# Protein content of human UPMD2 uveal melanoma cells expressing a scrambled control shRNA (rows 1–225 of 3163)

UPMD2 is a patient-derived human uveal melanoma cell line. Here it carries a lentivirally delivered scrambled shRNA and was selected with puromycin, making it the control for knockdowns of the class IIa histone deacetylases HDAC4 and HDAC5. Whole-cell lysates were measured by label-free mass spectrometry.

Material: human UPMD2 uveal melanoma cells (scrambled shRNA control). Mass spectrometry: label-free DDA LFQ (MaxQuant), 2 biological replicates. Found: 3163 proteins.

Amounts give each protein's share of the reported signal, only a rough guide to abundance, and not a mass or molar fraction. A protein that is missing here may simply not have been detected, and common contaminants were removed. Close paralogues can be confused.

rank,gene,protein name,amount (%)
1,ACTG1,"Actin, cytoplasmic 2",2.4
2,MYH9,Myosin-9,1.8
3,HSPA8,Heat shock cognate 71 kDa protein,1.8
4,HSPD1,"60 kDa heat shock protein, mitochondrial",1.4
5,HSP90AB1,Heat shock protein HSP 90-beta,1.4
6,ENO1,Alpha-enolase,1.3
7,GAPDH,Glyceraldehyde-3-phosphate dehydrogenase,1.2
8,LMNA,Prelamin-A/C,1.1
9,TKT,Transketolase,1.1
10,FLNA,Filamin-A,1.1
11,TUBB,Tubulin beta chain,1.1
12,ALDOA,Fructose-bisphosphate aldolase A,1.1
13,EEF2,Elongation factor 2,1.1
14,EEF1A1/EEF1A1P5,Elongation factor 1-alpha 1,1.1
15,PKM,Pyruvate kinase PKM,1.1
16,HSP90AA1,Heat shock protein HSP 90-alpha,0.99
17,CLTC,Clathrin heavy chain 1,0.97
18,ANXA5,Annexin A5,0.94
19,TUBA1B,Tubulin alpha-1B chain,0.92
20,HSPA5,Endoplasmic reticulum chaperone BiP,0.83
21,NCL,Nucleolin,0.82
22,HSP90B1,Endoplasmin,0.79
23,H2BC4/H2BC12/H2BC12L,Histone H2B type 1-C/E/F/G/I,0.78
24,DYNC1H1,Cytoplasmic dynein 1 heavy chain 1,0.75
25,PDIA3,Protein disulfide-isomerase A3,0.75
26,PRKDC,DNA-dependent protein kinase catalytic subunit,0.72
27,HSPA1B/HSPA1A,Heat shock 70 kDa protein 1B,0.7
28,ATP5F1A,"ATP synthase F(1) complex subunit alpha, mitochondrial",0.68
29,VCP,Transitional endoplasmic reticulum ATPase,0.68
30,ACTN4,Alpha-actinin-4,0.66
31,SPTAN1,"Spectrin alpha chain, non-erythrocytic 1",0.66
32,GSTP1,Glutathione S-transferase P,0.63
33,MYH10,Myosin-10,0.63
34,FASN,Fatty acid synthase,0.6
35,YWHAZ,14-3-3 protein zeta/delta,0.59
36,HSPA9,"Stress-70 protein, mitochondrial",0.58
37,PGK1,Phosphoglycerate kinase 1,0.57
38,PLEC,Plectin,0.51
39,H4C1,Histone H4,0.5
40,TLN1,Talin-1,0.5
41,TYRP1,"5,6-dihydroxyindole-2-carboxylic acid oxidase",0.5
42,ATP5F1B,"ATP synthase F(1) complex subunit beta, mitochondrial",0.48
43,EPRS1,Bifunctional glutamate/proline--tRNA ligase,0.46
44,VIM,Vimentin,0.45
45,HSPA4,Heat shock 70 kDa protein 4,0.44
46,PPIA,Peptidyl-prolyl cis-trans isomerase A,0.43
47,PYGB,"Glycogen phosphorylase, brain form",0.43
48,ANXA2/ANXA2P2,Annexin A2,0.43
49,MSN,Moesin,0.42
50,NNT,"NAD(P) transhydrogenase, mitochondrial",0.42
51,LDHB,L-lactate dehydrogenase B chain,0.42
52,SPTBN1,"Spectrin beta chain, non-erythrocytic 1",0.41
53,TPI1,Triosephosphate isomerase,0.4
54,GANAB,Neutral alpha-glucosidase AB,0.37
55,HSPA2,Heat shock-related 70 kDa protein 2,0.35
56,MDH2,"Malate dehydrogenase, mitochondrial",0.34
57,SLC3A2,Amino acid transporter heavy chain SLC3A2,0.34
58,PRDX1,Peroxiredoxin-1,0.33
59,VAT1,Synaptic vesicle membrane protein VAT-1 homolog,0.32
60,AARS1,"Alanine--tRNA ligase, cytoplasmic",0.32
61,KPNB1,Importin subunit beta-1,0.31
62,WARS1,"Tryptophan--tRNA ligase, cytoplasmic",0.29
63,SERPINH1,Serpin H1,0.29
64,EIF4A1,Eukaryotic initiation factor 4A-I,0.29
65,HNRNPU,Heterogeneous nuclear ribonucleoprotein U,0.29
66,CANX,Calnexin,0.28
67,GPI,Glucose-6-phosphate isomerase,0.28
68,CAND1,Cullin-associated NEDD8-dissociated protein 1,0.28
69,P4HB,Protein disulfide-isomerase,0.27
70,XRCC5,X-ray repair cross-complementing protein 5,0.27
71,LDHA,L-lactate dehydrogenase A chain,0.27
72,UBA1,Ubiquitin-like modifier-activating enzyme 1,0.27
73,VDAC1,Non-selective voltage-gated ion channel VDAC1,0.26
74,ANXA6,Annexin A6,0.26
75,CALR,Calreticulin,0.26
76,RPS27A,Ubiquitin-ribosomal protein eS31 fusion protein,0.25
77,RRBP1,Ribosome-binding protein 1,0.25
78,PARP1,Poly [ADP-ribose] polymerase 1,0.25
79,LRPPRC,"Leucine-rich PPR motif-containing protein, mitochondrial",0.25
80,NPM1,Nucleophosmin,0.24
81,SLC25A5,ADP/ATP translocase 2,0.24
82,IARS1,"Isoleucine--tRNA ligase, cytoplasmic",0.23
83,RPL4,Large ribosomal subunit protein uL4,0.22
84,H2AC14/H2AC12/H2AC11/…,Histone H2A type 1-J,0.22
85,TUFM,"Elongation factor Tu, mitochondrial",0.22
86,ACLY,ATP-citrate synthase,0.22
87,IQGAP1,Ras GTPase-activating-like protein IQGAP1,0.22
88,EEF1G,Elongation factor 1-gamma,0.21
89,STIP1,Stress-induced-phosphoprotein 1,0.21
90,TPM3,Tropomyosin 3,0.21
91,VARS1,Valine--tRNA ligase,0.21
92,XRCC6,X-ray repair cross-complementing protein 6,0.21
93,EIF3A,Eukaryotic translation initiation factor 3 subunit A,0.21
94,NQO1,NAD(P)H dehydrogenase [quinone] 1,0.2
95,WDR1,WD repeat-containing protein 1,0.2
96,FLNC,Filamin-C,0.2
97,ACTN1,Alpha-actinin-1,0.2
98,HNRNPK,Heterogeneous nuclear ribonucleoprotein K,0.2
99,HSPH1,Heat shock protein 105 kDa,0.2
100,DHX9,ATP-dependent RNA helicase A,0.19
101,SHMT2,"Serine hydroxymethyltransferase, mitochondrial",0.19
102,GOT2,"Aspartate aminotransferase, mitochondrial",0.19
103,GSN,Gelsolin,0.18
104,ATP2A2,Sarcoplasmic/endoplasmic reticulum calcium ATPase 2,0.18
105,SND1,Staphylococcal nuclease domain-containing protein 1,0.18
106,GCN1,Stalled ribosome sensor GCN1,0.18
107,MTHFD1,"C-1-tetrahydrofolate synthase, cytoplasmic",0.18
108,LARS1,"Leucine--tRNA ligase, cytoplasmic",0.18
109,HSPB1,Heat shock protein beta-1,0.18
110,PHB2,Prohibitin-2,0.17
111,H3C15,Histone H3.2,0.17
112,HNRNPA2B1,Heterogeneous nuclear ribonucleoproteins A2/B1,0.17
113,RPN1,Dolichyl-diphosphooligosaccharide--protein glycosyltransferase subunit 1,0.17
114,ACAD9,"Complex I assembly factor ACAD9, mitochondrial",0.17
115,IMMT,MICOS complex subunit MIC60,0.16
116,IDH1,Isocitrate dehydrogenase [NADP] cytoplasmic,0.16
117,ATP1A1,Sodium/potassium-transporting ATPase subunit alpha-1,0.16
118,PABPC1,Polyadenylate-binding protein 1,0.16
119,NME1-NME2,Nucleoside diphosphate kinase,0.16
120,RAN,GTP-binding nuclear protein Ran,0.15
121,GARS1,Glycine--tRNA ligase,0.15
122,YWHAE,14-3-3 protein epsilon,0.15
123,ILF3,Interleukin enhancer-binding factor 3,0.15
124,POR,NADPH--cytochrome P450 reductase,0.15
125,ATIC,Bifunctional purine biosynthesis protein ATIC,0.15
126,PSAT1,Phosphoserine aminotransferase,0.15
127,LONP1,"Lon protease homolog, mitochondrial",0.15
128,ACO2,"Aconitate hydratase, mitochondrial",0.14
129,VDAC2,Non-selective voltage-gated ion channel VDAC2,0.14
130,HSPE1,"10 kDa heat shock protein, mitochondrial",0.14
131,LMNB1,Lamin-B1,0.14
132,CSE1L,Exportin-2,0.14
133,HK1,Hexokinase-1,0.14
134,TALDO1,Transaldolase,0.13
135,TRIM28,Transcription intermediary factor 1-beta,0.13
136,HNRNPC,Heterogeneous nuclear ribonucleoproteins C1/C2,0.13
137,CD44,CD44 antigen,0.13
138,PHB1,Prohibitin 1,0.13
139,KHSRP,Far upstream element-binding protein 2,0.13
140,FH,"Fumarate hydratase, mitochondrial",0.13
141,FSCN1,Fascin,0.13
142,RPS3,Small ribosomal subunit protein uS3,0.13
143,CFL1,Cofilin-1,0.13
144,PFN1,Profilin-1,0.13
145,VCL,Vinculin,0.12
146,RPL3,Large ribosomal subunit protein uL3,0.12
147,DDX39B,Spliceosome RNA helicase DDX39B,0.12
148,RARS1,"Arginine--tRNA ligase, cytoplasmic",0.12
149,CCT3,T-complex protein 1 subunit gamma,0.12
150,SSB,Lupus La protein,0.12
151,CTSD,Cathepsin D,0.12
152,CCT2,T-complex protein 1 subunit beta,0.12
153,MARS1,"Methionine--tRNA ligase, cytoplasmic",0.12
154,TXNRD1,"Thioredoxin reductase 1, cytoplasmic",0.12
155,AHCY,Adenosylhomocysteinase,0.12
156,CCT6A,T-complex protein 1 subunit zeta,0.12
157,HADHA,"Trifunctional enzyme subunit alpha, mitochondrial",0.11
158,SNRNP200,U5 small nuclear ribonucleoprotein 200 kDa helicase,0.11
159,EEF1D,Elongation factor 1-delta,0.11
160,PPP2R1A,Serine/threonine-protein phosphatase 2A 65 kDa regulatory subunit A alpha isoform,0.11
161,PA2G4,Proliferation-associated protein 2G4,0.11
162,RPSA,Small ribosomal subunit protein uS2,0.11
163,H1-4,Histone H1.4,0.11
164,RPL7,Large ribosomal subunit protein uL30,0.11
165,RPL7A,Large ribosomal subunit protein eL8,0.11
166,CCT8,T-complex protein 1 subunit theta,0.11
167,GDI2,Rab GDP dissociation inhibitor beta,0.11
168,TRAP1,"Heat shock protein 75 kDa, mitochondrial",0.11
169,ATP6V1A,V-type proton ATPase catalytic subunit A,0.11
170,PGAM1,Phosphoglycerate mutase 1,0.11
171,AIFM1,"Apoptosis-inducing factor 1, mitochondrial",0.11
172,TARS1,"Threonine--tRNA ligase 1, cytoplasmic",0.11
173,EIF2S3/EIF2S3B,Eukaryotic translation initiation factor 2 subunit 3,0.11
174,TPR,Nucleoprotein TPR,0.11
175,DARS1,"Aspartate--tRNA ligase, cytoplasmic",0.1
176,IARS2,"Isoleucine--tRNA ligase, mitochondrial",0.1
177,HNRNPM,Heterogeneous nuclear ribonucleoprotein M,0.1
178,ST13/ST13P5/ST13P4,Hsc70-interacting protein,0.1
179,TUBB4B,Tubulin beta-4B chain,0.1
180,COPA,Coatomer subunit alpha,0.1
181,HNRNPA1/HNRNPA1L3,Heterogeneous nuclear ribonucleoprotein A1,0.1
182,HNRNPL,Heterogeneous nuclear ribonucleoprotein L,0.1
183,HDLBP,Vigilin,0.1
184,HUWE1,E3 ubiquitin-protein ligase HUWE1,0.1
185,MDH1,"Malate dehydrogenase, cytoplasmic",0.1
186,SLC25A3,Solute carrier family 25 member 3,0.1
187,LAP3,Cytosol aminopeptidase,0.097
188,CS,"Citrate synthase, mitochondrial",0.097
189,RPL5,Large ribosomal subunit protein uL18,0.094
190,TCP1,T-complex protein 1 subunit alpha,0.094
191,RPLP0/RPLP0P6,Large ribosomal subunit protein uL10,0.093
192,RPL6,Large ribosomal subunit protein eL6,0.093
193,CCT7,T-complex protein 1 subunit eta,0.09
194,DDB1,DNA damage-binding protein 1,0.09
195,PEPD,Xaa-Pro dipeptidase,0.09
196,FKBP4,Peptidyl-prolyl cis-trans isomerase FKBP4,0.089
197,ANXA1,Annexin A1,0.089
198,SYNCRIP,Heterogeneous nuclear ribonucleoprotein Q,0.088
199,PTBP1,Polypyrimidine tract-binding protein 1,0.088
200,CCT4,T-complex protein 1 subunit delta,0.088
201,TFRC,Transferrin receptor protein 1,0.088
202,SLC25A13,"Electrogenic aspartate/glutamate antiporter SLC25A13, mitochondrial",0.088
203,AHNAK,Neuroblast differentiation-associated protein AHNAK,0.088
204,NARS1,"Asparagine--tRNA ligase, cytoplasmic",0.087
205,PSMD2,26S proteasome non-ATPase regulatory subunit 2,0.087
206,RPL13,Large ribosomal subunit protein eL13,0.087
207,VPS35,Vacuolar protein sorting-associated protein 35,0.086
208,HMGB1/HMGB1P1,High mobility group protein B1,0.085
209,PFAS,Phosphoribosylformylglycinamidine synthase,0.084
210,RPL10A,Large ribosomal subunit protein uL1,0.084
211,PSMD1,26S proteasome non-ATPase regulatory subunit 1,0.084
212,UGGT1,UDP-glucose:glycoprotein glucosyltransferase 1,0.084
213,RPS3A,Small ribosomal subunit protein eS1,0.084
214,CKAP4,Cytoskeleton-associated protein 4,0.084
215,UQCRC2,"Cytochrome b-c1 complex subunit 2, mitochondrial",0.084
216,DHX15,ATP-dependent RNA helicase DHX15,0.084
217,SF3B3,Splicing factor 3B subunit 3,0.082
218,SET,Protein SET,0.082
219,DDX17,Probable ATP-dependent RNA helicase DDX17,0.081
220,HNRNPD,Heterogeneous nuclear ribonucleoprotein D0,0.081
221,ATP2B4,Plasma membrane calcium-transporting ATPase 4,0.081
222,EIF3C/EIF3CL,Eukaryotic translation initiation factor 3 subunit C,0.08
223,PFKM,"ATP-dependent 6-phosphofructokinase, muscle type",0.08
224,PCBP1,Poly(rC)-binding protein 1,0.08
225,KTN1,Kinectin,0.08

Non-muscle myosins (MYH9, MYH10), filamin A, talin and vimentin rank among the abundant proteins, pointing to a prominent cytoskeleton. The melanogenic enzyme TYRP1 is also among the more abundant proteins, consistent with a melanocytic tumour.